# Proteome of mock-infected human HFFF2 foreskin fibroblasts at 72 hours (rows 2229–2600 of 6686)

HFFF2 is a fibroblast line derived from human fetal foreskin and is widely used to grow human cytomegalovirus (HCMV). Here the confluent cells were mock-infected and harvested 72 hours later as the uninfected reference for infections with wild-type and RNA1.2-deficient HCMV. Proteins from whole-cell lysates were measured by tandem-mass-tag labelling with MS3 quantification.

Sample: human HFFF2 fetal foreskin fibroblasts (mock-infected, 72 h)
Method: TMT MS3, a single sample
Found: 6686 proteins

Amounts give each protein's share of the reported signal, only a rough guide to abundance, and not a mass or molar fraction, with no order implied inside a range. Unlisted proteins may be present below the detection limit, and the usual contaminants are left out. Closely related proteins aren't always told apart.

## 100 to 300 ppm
ADNP
AGFG1
APRT
ATE1
CBX3
CDKN2AIP
CRYBG3
DDX20
EIF2D
ERAP2
FKBP11
GALK1
GSK3A
HAGH
HERC2
IL6ST
INTS1
ITM2C
LZTFL1
MBOAT7
NEDD8
PAFAH1B2
PLIN2
PTPN14
RBM22
SIPA1L1
SLC1A5
SMAP1
SOD2
STAM
SUN1
SYNM
TOMM34

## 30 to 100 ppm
ABCF3
ABRAXAS2
ADAM17
ADSS2
ALG5
ANAPC7
ANKHD1
ANKRD11
ANP32B
ANTXR2
AP3S1
APAF1
ARHGAP10
ARHGAP29
ARHGAP31
ARHGEF10
ARIH1
ARL1
ARMC8
ATM
ATP11C
ATP2C1
ATP5PO
BAIAP2L1
BCAM
BCAR3
BCAT2
BCR
BOP1
BUB3
BYSL
C11orf68
CALCOCO2
CAND2
CASKIN2
CBFB
CDC16
CDC27
CDC40
CDK5
CHD1
CHD2
CIAPIN1
CKB
CLCN7
CLPB
CLPX
CNBP
COG1
COG5
COL16A1
COPS7A
COPS8
CORO6
COX6C
CPA4
CPPED1
CPSF1
CRELD2
CRIP1
CRYZL1
CSNK2A2
CSTF3
CTPS2
CTSC
CTSL
DAB2IP
DAP3
DCTD
DCXR
DDT
DHCR7
DHX16
DHX36
DICER1
DIS3L2
DNAAF5
DNAJC19
DNM1
DNTTIP2
DPM1
DPP4
DVL2
ECHDC1
EEFSEC
EFNB1
EHBP1L1
EHD3
EIF2B4
ELAC2
EMC8
EML1
EML3
EPHB2
ETFDH
EXOC3
FABP5
FAH
FAM3C
FAM98A
FCHO2
FIP1L1
FKBP14
FKBP1A
FUCA2
FYTTD1
FZD7
GALNT7
GAR1
GMPPA
GMPPB
GNA13
GNL1
GNL2
GPHN
GPR107
GPSM1
GRAMD2B
GREM1
GUK1
GUSB
H1-3
HACD3
HDAC7
HEBP2
HIBADH
HMGA2
HTT
IDH3B
IKBKB
INTS13
IRGQ
JPT1
KDM1A
KDM3B
KIF3C
KIRREL1
KLC2
KPNA6
KYAT3
LAMA2
LARS2
LAYN
LIG3
LNPK
LSM14A
LSM6
LXN
MAGED1
MAPK14
MAVS
MCCC1
MCCC2
MEAK7
MICALL1
MINK1
MRPL15
MRPL2
MRPL40
MRPL47
MRPS27
MSH2
MSI2
MSRB3
MYH3
NACA
NAGA
NAV3
NCAPD2
NCEH1
NCSTN
NDUFB11
NDUFB6
NEDD1
NFIC
NHP2
NIPBL
NMT2
NOP14
NOP53
NRBP1
NSFL1C
NTPCR
NUCKS1
NUDT21
NUP54
NXF1
OAS3
OXR1
PACS1
PAIP1
PALS2
PAWR
PC
PDCD10
PDCD5
PDLIM2
PDXK
PEX19
PFDN1
PFDN2
PHF5A
PI4K2A
PIK3R4
PIN4
PLRG1
PM20D2
POGLUT1
POLR1A
PON2
PPA2
PPIC
PPIH
PPM1A
PPM1F
PPP2CB
PPP2R5D
PPP3CB
PPWD1
PRKAA2
PRKRA
PSMB3
PSMD9
PURB
PWP1
PYCR2
QSOX2
RAB12
RAB35
RAB3D
RAB5B
RAE1
RANBP6
RB1CC1
RBM12B
RBM17
RBM3
RBM4B
RFC1
RHOA
RICTOR
RIGI
RINT1
RIOK3
RIPOR1
RNMT
RRAGB
RRAGC
RUFY2
S100A16
SAP18
SCYL2
SEC11A
SEC24A
SEC24B
SERPINB9
SETD3
SF3B6
SFXN3
SGSH
SH3PXD2A
SHC1
SIPA1
SLC25A11
SLIT3
SLMAP
SMAP
SMARCA4
SMC6
SMTN
SMU1
SNAP29
SNRPB2
SNRPC
SPCS3
SPG7
SPR
SRI
SRPK2
SRSF11
SRSF5
SRSF7
SSH3
SSR1
SSR4
STAU2
STK38
STK39
STK4
STX18
SUPV3L1
SYAP1
SYNRG
TBC1D17
TBC1D2
TBX3
TEX10
TGFBRAP1
THOC1
THSD4
TM9SF2
TM9SF4
TMX1
TOM1L2
TRIM33
TRIM4
TRIP13
TSC2
TTC17
TUBG1
TUBGCP3
TUT7
UAP1L1
UBE2H
UBE4A
UBR5
UBXN4
UBXN6
USP10
USP53
UTP14A
VPS36
VPS4A
VTI1B
WASH3P
WASL
WDR18
WDR26
WDR46
XPC
YME1L1
YTHDC1
ZC3H11A
ZC3H14
ZCCHC24
ZFYVE1
ZFYVE16
ZNF207
ZW10